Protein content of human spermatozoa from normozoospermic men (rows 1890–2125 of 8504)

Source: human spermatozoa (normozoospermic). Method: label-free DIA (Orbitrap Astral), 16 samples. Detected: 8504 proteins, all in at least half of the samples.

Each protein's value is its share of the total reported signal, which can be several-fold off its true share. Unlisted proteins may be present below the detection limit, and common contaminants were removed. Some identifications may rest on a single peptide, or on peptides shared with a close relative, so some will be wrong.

1890. TTC21A (Tetratricopeptide repeat protein 21A) [78 ppm]
1891. COG5 (Conserved oligomeric Golgi complex subunit 5) [78 ppm]
1892. BTBD10 (BTB/POZ domain-containing protein 10) [78 ppm, found in 14 of 16]
1893. TBC1D24 (TBC1 domain family member 24) [78 ppm]
1894. PPP4C (Serine/threonine-protein phosphatase 4 catalytic subunit) [77 ppm]
1895. NHERF1 (Na(+)/H(+) exchange regulatory cofactor NHE-RF1) [77 ppm]
1896. BRDT (Bromodomain testis-specific protein) [77 ppm]
1897. SEPTIN6 (Septin-6) [77 ppm]
1898. EHD3 (EH domain-containing protein 3) [77 ppm]
1899. ELP3 (Elongator complex protein 3) [77 ppm]
1900. DNAJC5 (DnaJ homolog subfamily C member 5) [77 ppm]
1901. ALOX12 (Polyunsaturated fatty acid lipoxygenase ALOX12) [77 ppm]
1902. CHMP3 (Charged multivesicular body protein 3) [77 ppm]
1903. SEH1L (Nucleoporin SEH1) [77 ppm]
1904. AOC1 (Diamine oxidase [copper-containing]) [77 ppm]
1905. CFAP157 (Cilia- and flagella-associated protein 157) [77 ppm]
1906. DRG2 (Developmentally-regulated GTP-binding protein 2) [77 ppm]
1907. ATP6V1B1 (V-type proton ATPase subunit B, kidney isoform) [77 ppm]
1908. RPL32 (Large ribosomal subunit protein eL32) [77 ppm]
1909. CAMK4 (Calcium/calmodulin-dependent protein kinase type IV) [77 ppm]
1910. ZSWIM2 (E3 ubiquitin-protein ligase ZSWIM2) [77 ppm, found in 15 of 16]
1911. NUDT10 (Diphosphoinositol polyphosphate phosphohydrolase 3-alpha) [77 ppm]
1912. HDLBP (Vigilin) [77 ppm]
1913. ABCG2 (Broad substrate specificity ATP-binding cassette transporter ABCG2) [77 ppm]
1914. HSD17B8 ((3R)-3-hydroxyacyl-CoA dehydrogenase) [77 ppm]
1915. GSDMD (Gasdermin-D) [77 ppm]
1916. PKN2 (Serine/threonine-protein kinase N2) [77 ppm]
1917. CETN1 (Centrin-1) [77 ppm]
1918. ALDH3A2 (Aldehyde dehydrogenase family 3 member A2) [77 ppm]
1919. SELENOP (Selenoprotein P) [76 ppm]
1920. FUT8 (Alpha-(1,6)-fucosyltransferase) [76 ppm]
1921. PDP1 ([Pyruvate dehydrogenase [acetyl-transferring]]-phosphatase 1, mitochondrial) [76 ppm]
1922. PROCA1 (Protein PROCA1) [76 ppm]
1923. RPL21 (Large ribosomal subunit protein eL21) [76 ppm]
1924. ETHE1 (Persulfide dioxygenase ETHE1, mitochondrial) [76 ppm]
1925. PPP2R5D (Serine/threonine-protein phosphatase 2A 56 kDa regulatory subunit delta isoform) [76 ppm]
1926. DPP3 (Dipeptidyl peptidase 3) [76 ppm]
1927. RAB5C (Ras-related protein Rab-5C) [76 ppm]
1928. CPNE1 (Copine-1) [76 ppm]
1929. VPS28 (Vacuolar protein sorting-associated protein 28 homolog) [76 ppm]
1930. LMNTD2 (Lamin tail domain-containing protein 2) [76 ppm]
1931. SPOCK1 (Testican-1) [76 ppm]
1932. TK2 (Thymidine kinase 2, mitochondrial) [76 ppm]
1933. CFAP61 (Cilia- and flagella-associated protein 61) [76 ppm]
1934. DTYMK (Thymidylate kinase) [76 ppm]
1935. FBXO6 (F-box only protein 6) [76 ppm]
1936. CHORDC1 (Cysteine and histidine-rich domain-containing protein 1) [76 ppm]
1937. TEX26 (Testis-expressed protein 26) [76 ppm]
1938. CFAP263 (Cilia- and flagella-associated protein 263) [76 ppm]
1939. HERC4 (Probable E3 ubiquitin-protein ligase HERC4) [76 ppm]
1940. DRC3 (Dynein regulatory complex subunit 3) [76 ppm]
1941. NIPSNAP1 (Protein NipSnap homolog 1) [76 ppm]
1942. P0DOX5 (Immunoglobulin gamma-1 heavy chain) [76 ppm]
1943. CPT1A (Carnitine O-palmitoyltransferase 1, liver isoform) [76 ppm]
1944. TEX47 (Testis-expressed protein 47) [76 ppm]
1945. NADK2 (NAD kinase 2, mitochondrial) [76 ppm]
1946. CATSPERG (Cation channel sperm-associated auxiliary subunit gamma) [75 ppm]
1947. ROCK2 (Rho-associated protein kinase 2) [75 ppm]
1948. POGLUT2 (Protein O-glucosyltransferase 2) [75 ppm, found in 15 of 16]
1949. CCDC200 (Coiled-coil domain-containing protein 200) [75 ppm]
1950. KNSTRN (Small kinetochore-associated protein) [75 ppm]
1951. SNAP23 (Synaptosomal-associated protein 23) [75 ppm]
1952. AK2 (Adenylate kinase 2, mitochondrial) [75 ppm]
1953. GNMT (Glycine N-methyltransferase) [75 ppm]
1954. TXNDC12 (Thioredoxin domain-containing protein 12) [75 ppm]
1955. SLC27A4 (Long-chain fatty acid transport protein 4) [75 ppm]
1956. ACAD11 (Acyl-CoA dehydrogenase family member 11) [75 ppm]
1957. IPO13 (Importin-13) [75 ppm]
1958. TMEM30A (Cell cycle control protein 50A) [75 ppm]
1959. CLCN7 (H(+)/Cl(-) exchange transporter 7) [75 ppm]
1960. CFAP276 (Cilia- and flagella-associated protein 276) [75 ppm]
1961. TKTL2 (Transketolase-like protein 2) [75 ppm]
1962. IFT70A (Intraflagellar transport protein 70A) [74 ppm]
1963. PGM1 (Phosphoglucomutase-1) [74 ppm]
1964. PRSS12 (Neurotrypsin) [74 ppm]
1965. IMMP1L (Mitochondrial inner membrane protease subunit 1) [74 ppm]
1966. SKIC2 (Superkiller complex protein 2) [74 ppm]
1967. SERINC3 (Serine incorporator 3) [74 ppm]
1968. CHCHD3 (MICOS complex subunit MIC19) [74 ppm]
1969. YARS2 (Tyrosine--tRNA ligase, mitochondrial) [74 ppm]
1970. DGKA (Diacylglycerol kinase alpha) [74 ppm]
1971. LRBA (Lipopolysaccharide-responsive and beige-like anchor protein) [74 ppm]
1972. OLA1 (Obg-like ATPase 1) [74 ppm]
1973. TRAPPC13 (Trafficking protein particle complex subunit 13) [74 ppm]
1974. CERK (Ceramide kinase) [74 ppm]
1975. SCPEP1 (Retinoid-inducible serine carboxypeptidase) [74 ppm]
1976. SAXO4 (Stabilizer of axonemal microtubules 4) [74 ppm]
1977. SCARB2 (Lysosome membrane protein 2) [74 ppm]
1978. PHKG2 (Phosphorylase b kinase gamma catalytic chain, liver/testis isoform) [74 ppm]
1979. RPL35 (Large ribosomal subunit protein uL29) [74 ppm]
1980. DDAH2 (Putative hydrolase DDAH2) [74 ppm]
1981. MAT2B (Methionine adenosyltransferase 2 subunit beta) [73 ppm]
1982. MAGEA4 (Melanoma-associated antigen 4) [73 ppm]
1983. CRYBG3 (Very large A-kinase anchor protein) [73 ppm]
1984. ADK (Adenosine kinase) [73 ppm]
1985. UMPS (Uridine 5'-monophosphate synthase) [73 ppm]
1986. LRRC74A (Leucine-rich repeat-containing protein 74A) [73 ppm]
1987. SEC62 (Translocation protein SEC62) [73 ppm]
1988. AGPAT5 (1-acyl-sn-glycerol-3-phosphate acyltransferase epsilon) [73 ppm]
1989. GNS (N-acetylglucosamine-6-sulfatase) [73 ppm]
1990. SLC26A3 (Chloride anion exchanger) [73 ppm]
1991. ZNF585B (Zinc finger protein 585B) [73 ppm, found in 14 of 16]
1992. TMUB1 (Transmembrane and ubiquitin-like domain-containing protein 1) [73 ppm]
1993. SEL1L (Protein sel-1 homolog 1) [73 ppm]
1994. FNTA (Protein farnesyltransferase/geranylgeranyltransferase type-1 subunit alpha) [73 ppm]
1995. LRP2BP (LRP2-binding protein) [73 ppm]
1996. RAE1 (mRNA export factor RAE1) [73 ppm]
1997. GYS1 (Glycogen [starch] synthase, muscle) [73 ppm]
1998. AIP (AH receptor-interacting protein) [73 ppm]
1999. EPS8L2 (Epidermal growth factor receptor kinase substrate 8-like protein 2) [73 ppm]
2000. ERI3 (ERI1 exoribonuclease 3) [73 ppm]
2001. STARD10 (START domain-containing protein 10) [73 ppm]
2002. TMEM109 (Voltage-gated monoatomic cation channel TMEM109) [73 ppm]
2003. TJP2 (Tight junction protein 2) [73 ppm]
2004. LACTB (Serine beta-lactamase-like protein LACTB, mitochondrial) [72 ppm]
2005. ABCF3 (ATP-binding cassette sub-family F member 3) [72 ppm]
2006. MOB1B (MOB kinase activator 1B) [72 ppm]
2007. SERPINB8 (Serpin B8) [72 ppm]
2008. LMNA (Prelamin-A/C) [72 ppm]
2009. CHRDL2 (Chordin-like protein 2) [72 ppm]
2010. GNE (Bifunctional UDP-N-acetylglucosamine 2-epimerase/N-acetylmannosamine kinase) [72 ppm]
2011. CAPS (Calcyphosin) [72 ppm]
2012. IMPDH2 (Inosine-5'-monophosphate dehydrogenase 2) [72 ppm]
2013. XKR3 (XK-related protein 3) [72 ppm]
2014. NSFL1C (NSFL1 cofactor p47) [72 ppm]
2015. NT5DC1 (5'-nucleotidase domain-containing protein 1) [72 ppm]
2016. RAB13 (Ras-related protein Rab-13) [72 ppm]
2017. NPM1 (Nucleophosmin) [72 ppm]
2018. RALA (Ras-related protein Ral-A) [72 ppm]
2019. SAMD15 (Sterile alpha motif domain-containing protein 15) [71 ppm]
2020. PPP2R2A (Serine/threonine-protein phosphatase 2A 55 kDa regulatory subunit B alpha isoform) [71 ppm]
2021. CARMIL1 (F-actin-uncapping protein LRRC16A) [71 ppm]
2022. RPS4Y1 (Small ribosomal subunit protein eS4, Y isoform 1) [71 ppm]
2023. CFAP299 (Cilia- and flagella-associated protein 299) [71 ppm]
2024. ASNS (Asparagine synthetase [glutamine-hydrolyzing]) [71 ppm]
2025. STRAP (Serine-threonine kinase receptor-associated protein) [71 ppm]
2026. SNX2 (Sorting nexin-2) [71 ppm]
2027. SLC6A16 (Orphan sodium- and chloride-dependent neurotransmitter transporter NTT5) [71 ppm]
2028. GALNT7 (N-acetylgalactosaminyltransferase 7) [71 ppm]
2029. FXR2 (RNA-binding protein FXR2) [71 ppm]
2030. ADSS2 (Adenylosuccinate synthetase isozyme 2) [71 ppm]
2031. SLC9B1 (Sodium/hydrogen exchanger 9B1) [71 ppm]
2032. NIBAN1 (Protein Niban 1) [71 ppm]
2033. RASSF2 (Ras association domain-containing protein 2) [71 ppm]
2034. QSOX1 (Sulfhydryl oxidase 1) [71 ppm]
2035. LBR (Delta(14)-sterol reductase LBR) [71 ppm]
2036. HNMT (Histamine N-methyltransferase) [71 ppm]
2037. COX6A1 (Cytochrome c oxidase subunit 6A1, mitochondrial) [71 ppm]
2038. CD63 (CD63 antigen) [71 ppm]
2039. RABL2A (Rab-like protein 2A) [70 ppm]
2040. CTSH (Pro-cathepsin H) [70 ppm]
2041. RANGRF (Ran guanine nucleotide release factor) [70 ppm]
2042. RUFY1 (RUN and FYVE domain-containing protein 1) [70 ppm]
2043. SLC25A14 (Brain mitochondrial carrier protein 1) [70 ppm]
2044. PTGS2 (Prostaglandin G/H synthase 2) [70 ppm]
2045. SPEM2 (Uncharacterized protein SPEM2) [70 ppm]
2046. ADCK5 (Uncharacterized aarF domain-containing protein kinase 5) [70 ppm]
2047. ANXA11 (Annexin A11) [70 ppm]
2048. RMC1 (Regulator of MON1-CCZ1 complex) [70 ppm]
2049. MTRR (Methionine synthase reductase) [70 ppm]
2050. TSBP1 (Testis-expressed basic protein 1) [70 ppm]
2051. C8orf74 (Uncharacterized protein C8orf74) [70 ppm]
2052. TFB1M (Dimethyladenosine transferase 1, mitochondrial) [70 ppm, found in 11 of 16]
2053. ALAD (Delta-aminolevulinic acid dehydratase) [70 ppm]
2054. UBE2L3 (Ubiquitin-conjugating enzyme E2 L3) [70 ppm]
2055. NAXE (NAD(P)H-hydrate epimerase) [70 ppm]
2056. LRRC72 (Leucine-rich repeat-containing protein 72) [70 ppm]
2057. SPOCK3 (Testican-3) [70 ppm]
2058. LPIN1 (Phosphatidate phosphatase LPIN1) [70 ppm]
2059. LRRC75A (Leucine-rich repeat-containing protein 75A) [69 ppm]
2060. UBE3A (Ubiquitin-protein ligase E3A) [69 ppm]
2061. PMPCB (Mitochondrial-processing peptidase subunit beta) [69 ppm]
2062. SPATA4 (Spermatogenesis-associated protein 4) [69 ppm]
2063. TES (Testin) [69 ppm]
2064. RGPD8 (RANBP2-like and GRIP domain-containing protein 8) [69 ppm]
2065. GLUD1 (Glutamate dehydrogenase 1, mitochondrial) [69 ppm]
2066. NDUFAF3 (NADH dehydrogenase [ubiquinone] 1 alpha subcomplex assembly factor 3) [69 ppm]
2067. LPCAT2 (Lysophosphatidylcholine acyltransferase 2) [69 ppm]
2068. PYGL (Glycogen phosphorylase, liver form) [69 ppm]
2069. C2CD6 (Cation channel sperm-associated targeting subunit tau) [69 ppm]
2070. PRSS58 (Serine protease 58) [69 ppm]
2071. ORMDL1 (ORM1-like protein 1) [69 ppm]
2072. NUP43 (Nucleoporin Nup43) [68 ppm]
2073. PPP5C (Serine/threonine-protein phosphatase 5) [68 ppm]
2074. OSTF1 (Osteoclast-stimulating factor 1) [68 ppm]
2075. ATXN10 (Ataxin-10) [68 ppm]
2076. IFT56 (Intraflagellar transport protein 56) [68 ppm]
2077. GCLC (Glutamate--cysteine ligase catalytic subunit) [68 ppm]
2078. PREB (Guanine nucleotide-exchange factor SEC12) [68 ppm]
2079. SORT1 (Sortilin) [68 ppm]
2080. C6orf163 (Uncharacterized protein C6orf163) [68 ppm]
2081. VWA1 (von Willebrand factor A domain-containing protein 1) [68 ppm]
2082. EIF2B4 (Translation initiation factor eIF2B subunit delta) [68 ppm]
2083. ATG4B (Cysteine protease ATG4B) [68 ppm]
2084. TIMM9 (Mitochondrial import inner membrane translocase subunit Tim9) [68 ppm]
2085. WFDC2 (WAP four-disulfide core domain protein 2) [68 ppm]
2086. GOLM2 (Protein GOLM2) [68 ppm]
2087. APPL1 (DCC-interacting protein 13-alpha) [68 ppm]
2088. RPS27 (Small ribosomal subunit protein eS27) [68 ppm]
2089. RSPH3 (Radial spoke head protein 3 homolog) [68 ppm]
2090. TBK1 (Serine/threonine-protein kinase TBK1) [68 ppm]
2091. CATSPERE (Cation channel sperm-associated auxiliary subunit epsilon) [67 ppm]
2092. SH3GL3 (Endophilin-A3) [67 ppm]
2093. TNPO1 (Transportin-1) [67 ppm]
2094. TRAPPC5 (Trafficking protein particle complex subunit 5) [67 ppm]
2095. NAA10 (N-alpha-acetyltransferase 10) [67 ppm]
2096. EIF2B1 (Translation initiation factor eIF2B subunit alpha) [67 ppm]
2097. MORN3 (MORN repeat-containing protein 3) [67 ppm]
2098. NSDHL (Sterol-4-alpha-carboxylate 3-dehydrogenase, decarboxylating) [67 ppm]
2099. HMGCS1 (Hydroxymethylglutaryl-CoA synthase, cytoplasmic) [67 ppm]
2100. PSMD10 (26S proteasome non-ATPase regulatory subunit 10) [67 ppm]
2101. IQCF1 (IQ domain-containing protein F1) [67 ppm]
2102. EIF2S2 (Eukaryotic translation initiation factor 2 subunit 2) [66 ppm]
2103. RANBP6 (Ran-binding protein 6) [66 ppm]
2104. ALG9 (Alpha-1,2-mannosyltransferase ALG9) [66 ppm]
2105. PCBD1 (Pterin-4-alpha-carbinolamine dehydratase) [66 ppm]
2106. UBE2R2 (Ubiquitin-conjugating enzyme E2 R2) [66 ppm]
2107. CLYBL (Citramalyl-CoA lyase, mitochondrial) [66 ppm]
2108. NDUFAF4 (NADH dehydrogenase [ubiquinone] 1 alpha subcomplex assembly factor 4) [66 ppm]
2109. RPL10A (Large ribosomal subunit protein uL1) [66 ppm]
2110. OPA3 (Optic atrophy 3 protein) [66 ppm]
2111. HOXD12 (Homeobox protein Hox-D12) [66 ppm]
2112. TSTD1 (Thiosulfate:glutathione sulfurtransferase) [66 ppm]
2113. PPP2R5C (Serine/threonine-protein phosphatase 2A 56 kDa regulatory subunit gamma isoform) [66 ppm]
2114. CFAP184 (Cilia- and flagella-associated protein 184) [66 ppm]
2115. HS1BP3 (HCLS1-binding protein 3) [66 ppm]
2116. CAB39L (Calcium-binding protein 39-like) [66 ppm]
2117. ARFGEF2 (Brefeldin A-inhibited guanine nucleotide-exchange protein 2) [66 ppm]
2118. BASP1 (Brain acid soluble protein 1) [65 ppm]
2119. CHCHD6 (MICOS complex subunit MIC25) [65 ppm]
2120. PRAF2 (PRA1 family protein 2) [65 ppm]
2121. ARPC1B (Actin-related protein 2/3 complex subunit 1B) [65 ppm]
2122. SDF4 (45 kDa calcium-binding protein) [65 ppm]
2123. DDI1 (Protein DDI1 homolog 1) [65 ppm]
2124. FIS1 (Mitochondrial fission 1 protein) [65 ppm]
2125. NPTN (Neuroplastin) [65 ppm]